**H2ac15 (Histone H2A type 1-K), Mus musculus**

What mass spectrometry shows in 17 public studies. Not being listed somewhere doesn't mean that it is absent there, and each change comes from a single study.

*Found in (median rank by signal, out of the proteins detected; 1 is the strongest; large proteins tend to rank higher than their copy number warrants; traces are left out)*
dentate gyrus granule cell layer	#3 of 3700 (1 study)
γδT17 cells	#12 of 6100 (1 study)
hippocampal CA pyramidal cell layer	#21 of 3800 (1 study)
colon (Mus musculus with Citrobacter rodentium)	#46 of 4700 (1 study)
mIMCD3 cells	#72 of 5400 (1 study)
tendon	#69 of 3600 (1 study)
forebrain	#130 of 7600 (1 study)
MEF cells	#140 of 5100 (1 study)
muscle-tendon junction	#160 of 3400 (1 study)
ML-1 cells	#360 of 7000 (1 study)
blood basophils	#430 of 3700 (1 study)
lung	#2700 of 5700 (3 studies, 460 to 3400)
bone marrow-derived macrophages	#3300 of 6100 (1 study)
colon epithelial cells	#4800 of 6800 (1 study)

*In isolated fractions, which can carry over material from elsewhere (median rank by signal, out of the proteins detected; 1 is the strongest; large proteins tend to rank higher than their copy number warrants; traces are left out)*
embryonic stem cells, acid-extracted histones	#2 of 260 (1 study)
MC3T3-E1 cells, matrix vesicles	#120 of 1600 (1 study)
cerebral cortex, synaptosomes	#830 of 8100 (1 study)
hippocampus, synaptosomes	#1300 of 8100 (1 study)
cerebral cortex, cytosol	#2100 of 8200 (1 study)
hippocampus, cytosol	#2300 of 7800 (1 study)

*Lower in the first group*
day 21 vs day 7 of osteogenic differentiation [matrix vesicles isolated from extracellular matrix of MC3T3-E1 mouse osteoblast cultures]: 2x (n=3)
osmotic stress (sucrose 450 mosm/L, 24 h) vs control medium, both Bpgm knockdown [mouse embryonic fibroblast (MEF) cells]: 1.9x (n=5)

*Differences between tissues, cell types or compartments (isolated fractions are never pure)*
dentate gyrus granule cells vs CA pyramidal cells [Mus musculus]: 3.5x higher (n=2)